NF-kappa-B inhibitor beta (Nfkbib), Mus musculus [Q60778]

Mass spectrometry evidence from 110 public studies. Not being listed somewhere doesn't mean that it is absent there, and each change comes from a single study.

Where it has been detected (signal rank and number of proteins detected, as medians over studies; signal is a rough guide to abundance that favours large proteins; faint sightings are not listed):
* immortalized bone marrow-derived macrophages; no. 2000 of 5700 (2 studies, 1800 to 2200)
* BMA3.1A7 cells; no. 2000 of 5500 (1 study)
* hepatoma cells; no. 2800 of 8600 (1 study)
* gonadal white adipocytes; no. 2800 of 7600 (1 study)
* cancer-associated fibroblasts; no. 2700 of 5500 (1 study)
* CD8+ T cells; no. 3000 of 6900 (6 studies, 2200 to 4900)
* T cells; no. 3100 of 7400 (1 study)
* induced regulatory T cells; no. 2200 of 3800 (1 study)
* mast cells; no. 3100 of 6600 (1 study)
* colon; no. 3800 of 9400 (2 studies, 1800 to 5700)
* late 2-cell embryo; no. 3000 of 5200 (2 studies, 2700 to 3300)
* late 1-cell embryo; no. 3000 of 5200 (2 studies, 2800 to 3200)
* marginal zone B cells; no. 2900 of 4900 (1 study)
* splenic marginal zone B cells; no. 2900 of 4900 (1 study)
* lung; no. 3900 of 8500 (2 studies, 2700 to 5100)
* RAW264.7 cells; no. 3400 of 6200 (1 study)
* MutuDC cells; no. 3500 of 6400 (1 study)
* MII oocytes; no. 3200 of 5200 (2 studies, 3100 to 3300)
* cytotoxic T cells; no. 3600 of 6600 (5 studies, 3100 to 4300)
* microglia; no. 3200 of 5500 (2 studies, 3200 to 3300)
* activated CD4+ T cells; no. 3000 of 4600 (2 studies, 2700 to 3300)
* AML cells; no. 3300 of 5600 (1 study)
* NIH-3T3 cells; no. 3700 of 6800 (2 studies, 3200 to 4200)
* testis; no. 4000 of 7800 (4 studies, 3700 to 7100)
* B cells; no. 3700 of 6800 (2 studies, 2700 to 4700)
* spleen; no. 4100 of 8100 (5 studies, 3700 to 4900)
* ovary; no. 4100 of 7900 (1 study)
* small cell lung cancer cells; no. 3500 of 5700 (1 study)
* J774A.1 cells; no. 3600 of 5900 (1 study)
* embryonic fibroblasts; no. 3900 of 6900 (10 studies, middle half 2800 to 4800)
* liver; no. 4000 of 7100 (13 studies, middle half 3600 to 4700)
* muscle stem cells; no. 3700 of 5900 (2 studies, 3200 to 4200)
* subcutaneous white adipose tissue; no. 4000 of 6900 (2 studies, 2900 to 5200)
* spleen B cells; no. 3500 of 5300 (1 study)
* bone marrow inflammatory monocytes; no. 4100 of 6700 (1 study)
* BV-2 cells; no. 4200 of 7100 (2 studies)
* peritoneal macrophages; no. 4100 of 6800 (1 study)
* CD4+ T cells; no. 3800 of 5600 (3 studies, 3400 to 5400)
* Th17 cells; no. 3900 of 6000 (1 study)
* pancreatic cancer cells; no. 4300 of 7100 (1 study)
* thymus; no. 4600 of 7900 (2 studies, 4100 to 5000)
* cortical neurons; no. 4300 of 6900 (1 study)
* adipose tissue; no. 4200 of 6500 (1 study)
* stomach; no. 4600 of 7700 (1 study)
* glomeruli; no. 5200 of 9700 (1 study)
* podocytes; no. 4500 of 7400 (1 study)
* bone marrow-derived macrophages; no. 4200 of 6300 (4 studies, 2200 to 5300)
* thoracic aorta; no. 4700 of 7900 (1 study)
* activated B cells; no. 4700 of 7800 (2 studies, 4300 to 5000)
* ML-1 cells; no. 4400 of 7000 (1 study)
* spinal cord stem cell cultures; no. 4700 of 7700 (1 study)
* fibroblasts; no. 4900 of 7900 (1 study)
* IMG microglial cells; no. 4900 of 7700 (2 studies, 4500 to 5200)
* spinal cord macrophages; no. 5300 of 8400 (1 study)
* blood progenitor cells; no. 5400 of 8300 (1 study)
* Th2 cells; no. 5100 of 7200 (1 study)
* kidney; no. 5200 of 7400 (3 studies, 3900 to 5200)

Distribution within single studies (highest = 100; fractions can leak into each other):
* BV-2 cells 100, microglia 33, cultured microglia 22

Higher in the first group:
* rapamycin vs no rapamycin, both with anti-IgM + anti-CD40 + IL-4 [primary B cells from mouse lymph nodes, activated in culture]: 1.5-fold (n=3)
* anti-IgM + IL-4 (40 h) vs naive [B cells purified from lymph nodes of adult C57BL/6 mice]: 1.6-fold (n=3)
* LPS (48 h) vs untreated, wild type [bone marrow-derived macrophages from mice]: 3.7-fold (n=3)
* leukemia with heterozygous mutant IL7R vs control pro/pre-B cells [sorted CD45-intermediate B220-intermediate IgM-negative pro- and pre-B cell precursors from bone marrow of mice]: 1.6-fold (n=3)
* CD3/CD28 stimulation for 48 h vs not stimulated, Foxk1 knockout [CD8+ T cells from wild-type mice]: 1.8-fold (n=4)
* DSS colitis day 10 vs healthy [decellularized extracellular matrix of colon from mice]: 2.7-fold (n=5)
* valinomycin vs vehicle [mouse NIH-3T3 fibroblasts]: 1.8-fold (n=3)
* postnatal day 5 vs day 2 [oocytes isolated from mouse ovaries]: 1.6-fold (n=6)
* LPS vs untreated, in ROSA control knockout cells [RAW264.7-Dox-Cas9 mouse macrophage cells with Cas9 induced by doxycycline]: 3.8-fold (n=3)

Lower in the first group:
* anti-CD40 (40 h) vs naive [B cells purified from lymph nodes of adult C57BL/6 mice]: 2.3-fold (n=3)
* anti-IgM (40 h) vs naive [B cells purified from lymph nodes of adult C57BL/6 mice]: 1.9-fold (n=3)
* anti-IgM + anti-CD40 (40 h) vs naive [B cells purified from lymph nodes of adult C57BL/6 mice]: 2.4-fold (n=3)
* LPS (10 ng/ml, 24 h) vs untreated [bone marrow-derived macrophages differentiated in vitro with M-CSF from C57BL/6J mice]: 1.5-fold (n=4)
* cycloheximide vs none, during 4.5 h anti-CD3 restimulation, Usp30 knockout [in vitro activated cytotoxic T lymphocytes from mouse, maintained in IL-2]: 1.6-fold (n=4)
* CYLD-deficient vs wild-type, day 3 of reprogramming [mouse embryonic fibroblasts and early iPSC colonies during reprogramming with Yamanaka factors]: 2.1-fold (n=3)
* CYLD-deficient vs wild-type, day 4 of reprogramming [mouse embryonic fibroblasts and early iPSC colonies during reprogramming with Yamanaka factors]: 1.6-fold (n=3)
* LPS (24 h) vs untreated, in Kdm5b knockout cells [immortalized adult-derived mouse microglial (IMG) cells]: 1.9-fold (n=3)
* LPS (12 h) vs untreated [immortalised bone marrow-derived macrophages (iBMDM) from mice, control sgRNA]: 1.5-fold (n=4)
* Pam3CSK4 priming then transfected lipid IVa vs untreated [immortalized bone-marrow-derived macrophages from mice]: quantified only in Untreated (n=3)
* IgE and IL-33 vs untreated [cultured primary mouse mast cells]: 1.8-fold (n=4)
* IL-4 and IL-33 vs untreated [cultured primary mouse mast cells]: 1.7-fold (n=4)
* IgE, IL-4 and IL-33 vs untreated [cultured primary mouse mast cells]: 1.7-fold (n=4)
* 4F mini-oocytes (day 21) vs in vivo fully grown oocytes [oocyte-like cells (mini-oocytes) induced in culture from mouse embryonic stem cells vs fully grown oocytes collected from ovaries of mice]: 2.3-fold (n=3)
* 8F mini-oocytes (day 21) vs in vivo fully grown oocytes [oocyte-like cells (mini-oocytes) induced in culture from mouse embryonic stem cells vs fully grown oocytes collected from ovaries of mice]: 2-fold (n=3)
* CpG vs mock [MutuDC dendritic cell line from mouse]: 2.2-fold (n=3)
* valinomycin with oleic acid vs valinomycin alone [mouse NIH-3T3 fibroblasts]: 1.9-fold (n=3)
* 24 h 2D culture of primary hepatocytes vs whole liver [primary hepatocytes isolated from liver of adult male C57BL/6NTac mice and 2D-cultured vs liver of adult male C57BL/6NTac mice]: 1.7-fold (n=8)
* pathogenic Th2 (TSLP + anti-GITR) vs classical Th2 polarisation, in HDAC1 knockout cells [in vitro polarised CD4+ T cells from spleen and lymph nodes of mice]: 1.3-fold (n=4)
* IL-1β and IL-23 (psoriatic) vs IL-7 alone (homeostatic) [in vitro-expanded IL-17-producing γδ T cells from mouse lymph nodes]: 2.3-fold (n=12)

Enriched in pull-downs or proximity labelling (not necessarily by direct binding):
* APEX2-CDK3 proximity labeling vs control AAV [biotin-phenol proximity-labeled streptavidin pull-downs from AAV-infected primary mouse cortical neurons]: 11-fold (n=3)

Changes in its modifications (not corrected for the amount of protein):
* S346 phosphorylation (Q60778): Ybx1 shRNA knockdown vs non-targeting shRNA [mouse Ba/F3 pro-B cells expressing JAK2 V617F]: 1.6-fold lower (n=4)
* S346 phosphorylation (Q60778): HBSS starvation (1 h) vs fed DMEM, in ULK1-re-expressing cells [ULK1/ULK2 double knockout mouse embryonic fibroblasts]: 1.7-fold higher (n=5)